Saccharomyces cerevisiae ICT1 1-acylglycerol-3-phosphate O-acyltransferase ICT1

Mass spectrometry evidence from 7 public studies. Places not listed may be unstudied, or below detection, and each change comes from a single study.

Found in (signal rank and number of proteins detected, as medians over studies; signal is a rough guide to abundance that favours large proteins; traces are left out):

- cultured cells | rank 2400 of 4200 (2 studies, 1800 to 3100)

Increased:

- tunicamycin (4 h) vs untreated [wild-type Saccharomyces cerevisiae cells grown in SCD medium]: quantified only in WT tunicamycin 4 h (n=4)
- tunicamycin (2 h) vs untreated [wild-type Saccharomyces cerevisiae cells grown in SCD medium]: quantified only in WT tunicamycin 2 h (n=4)
- rpn4 deletion vs wild type, both untreated [wild-type Saccharomyces cerevisiae cells grown in SCD medium]: quantified only in rpn4 untreated (n=4)
- 2 ug/ml tunicamycin (3 h) vs untreated [whole-cell homogenate of Saccharomyces cerevisiae (strain SSY122) cells grown in SCD medium]: quantified only in tunicamycin (n=3)
- PSD1 overexpression import stress vs no stress [whole-cell lysates of W303 yeast expressing V5-Pdr3]: 1.9-fold (n=3)

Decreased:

- ubc4 deletion vs wild type [exponentially growing Saccharomyces cerevisiae W303 cells in YEPD medium at 25 °C]: 1.4-fold (n=3)
- Sam37 S194E,S199E,T201E phosphomimetic mutant vs wild type, both at 37 °C [mitochondria isolated from Saccharomyces cerevisiae YPH499 cells]: 1.9-fold (n=4)